**Fe2OG dioxygenase domain-containing protein (Tc00.1047053511865.60), Trypanosoma cruzi**

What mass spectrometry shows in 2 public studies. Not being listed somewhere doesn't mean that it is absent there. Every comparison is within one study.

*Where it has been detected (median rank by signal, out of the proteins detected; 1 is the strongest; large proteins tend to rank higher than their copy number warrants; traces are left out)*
amastigotes	no. 1700 of 4700 (1 study)
cultured cells	no. 1100 of 1900 (1 study)
cultured cells	no. 1300 of 1900 (1 study)
epimastigotes	no. 4200 of 7500 (1 study)